== RTCB, RNA-splicing ligase RtcB homolog, Sus scrofa ==

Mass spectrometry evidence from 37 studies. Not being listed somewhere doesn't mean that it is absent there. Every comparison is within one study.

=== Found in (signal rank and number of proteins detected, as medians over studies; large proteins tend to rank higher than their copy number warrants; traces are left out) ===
• granulosa cells: #140 of 3700 (2 studies, 91 to 190)
• pituitary gland: #220 of 6400 (1 study)
• endometrium: #330 of 5100 (1 study)
• adenohypophysis: #250 of 2600 (1 study)
• right ventricle: #380 of 5000 (1 study)
• peripheral blood mononuclear cells: #300 of 2800 (1 study)
• left ventricle: #410 of 5000 (1 study)
• right atrium: #440 of 5200 (1 study)
• pancreatic ductal organoids: #580 of 8300 (1 study)
• left atrium: #460 of 5200 (1 study)
• breast: #320 of 2200 (1 study)
• IPEC-J2 cells: #320 of 2000 (1 study)
• airway leukocytes: #360 of 2400 (1 study)
• pancreas: #590 of 6500 (2 studies, 400 to 770)
• IPEC-J2 cells (Sus scrofa with Salmonella enterica): #370 of 2100 (1 study)
• kidney: #480 of 3300 (1 study)
• lung lower lobe: #480 of 3200 (1 study)
• stomach fundus: #410 of 2400 (1 study)
• lung upper lobe: #480 of 2900 (1 study)
• ileum: #540 of 3300 (1 study)
• cerebral cortex: #650 of 4600 (1 study)
• fermented sausage (Sus scrofa with Lactococcus lactis): #430 of 1900 (1 study)
• anterior pituitary cells: #860 of 6400 (1 study)
• proximal colon: #660 of 3500 (1 study)
• caudate nucleus: #810 of 5100 (1 study)
• lung: #750 of 4200 (2 studies, 360 to 1100)
• longissimus dorsi muscle: #820 of 5100 (1 study)
• skeletal muscle: #540 of 2100 (3 studies, 490 to 920)
• liver: #740 of 3700 (2 studies, 730 to 750)
• muscle satellite cells: #710 of 2700 (1 study)
• duodenum: #830 of 3500 (1 study)
• cecum: #840 of 3500 (1 study)
• retina: #370 of 630 (2 studies, 360 to 370)
• skeletal muscle (thigh): #620 of 1700 (1 study)
• heart: #620 of 1700 (3 studies, 620 to 940)
• jejunum (Sus scrofa domesticus with Porcine epidemic diarrhea virus): #540 of 1300 (1 study)
• lung: #1100 of 4600 (1 study)
• distal colon: #890 of 3200 (1 study)
• skeletal muscle (upper arm): #630 of 1600 (1 study)
• heart left ventricle: #820 of 2400 (2 studies, 630 to 1000)
• jejunum: #600 of 1300 (1 study)
• stomach pylorus: #950 of 3000 (1 study)
• artery: #830 of 2100 (1 study)
• small intestine submucosa: #660 of 1300 (1 study)
• oocytes: #780 of 1700 (1 study)
• triceps brachii muscle: #620 of 950 (1 study)
• jejunum: #1300 of 3500 (1 study)
• liver: #930 of 1500 (1 study)
• vocal fold: #980 of 1600 (1 study)

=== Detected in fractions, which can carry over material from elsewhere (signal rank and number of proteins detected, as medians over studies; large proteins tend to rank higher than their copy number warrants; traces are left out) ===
• gastric parietal cells, tubulovesicles: #440 of 2400 (1 study)
• artery, decellularized extracellular matrix: #700 of 2400 (1 study)